Gallus gallus vcp (Transitional endoplasmic reticulum ATPase)

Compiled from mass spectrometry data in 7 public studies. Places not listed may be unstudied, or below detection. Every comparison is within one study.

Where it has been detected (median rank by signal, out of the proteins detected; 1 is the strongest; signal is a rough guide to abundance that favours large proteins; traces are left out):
• midbrain	rank 37 of 5800 (1 study)
• skeletal muscle	rank 43 of 1000 (1 study)
• DT40 cells	rank 110 of 5100 (2 studies, 82 to 130)
• liver	rank 74 of 1200 (1 study)
• embryonic fibroblasts	rank 110 of 2300 (1 study)
• breast muscle	rank 90 of 1300 (1 study)

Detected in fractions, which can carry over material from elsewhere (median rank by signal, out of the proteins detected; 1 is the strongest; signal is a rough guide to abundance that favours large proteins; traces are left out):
• pectoralis major muscle, sarcoplasmic reticulum	rank 65 of 1700 (1 study)

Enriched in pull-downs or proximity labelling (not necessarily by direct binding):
• pull-downs of centriolar satellites from sucrose gradient fractions of chicken STIL knockout DT40 cells expressing PCM1-GFP; anti-GFP pull-down of PCM1-GFP vs IgG control pull-down, in STIL knockout cells: 6.1-fold (n=4)